# Brd8 Bromodomain containing 8 in Drosophila melanogaster

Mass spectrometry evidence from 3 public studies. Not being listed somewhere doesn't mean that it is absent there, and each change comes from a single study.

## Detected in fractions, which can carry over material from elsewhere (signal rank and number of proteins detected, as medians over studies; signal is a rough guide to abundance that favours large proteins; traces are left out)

- Kc167 cells, nucleus: rank 180 of 3600 (1 study)

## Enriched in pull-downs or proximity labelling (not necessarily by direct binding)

- anti-FLAG pull-downs from Drosophila melanogaster ovaries; H2A.Z-FlagHA pull-down vs control pull-down: quantified only in H2A.Z bait (n=3)
- nuclear extracts of Drosophila S2 cells; hangover-FLAG anti-FLAG IP vs untagged control anti-FLAG IP: 4.1× (n=3)
- nuclear extracts of Drosophila S2 cells; hangover-GFP anti-GFP IP vs untagged control anti-GFP IP: quantified only in hangover-GFP IP (n=3)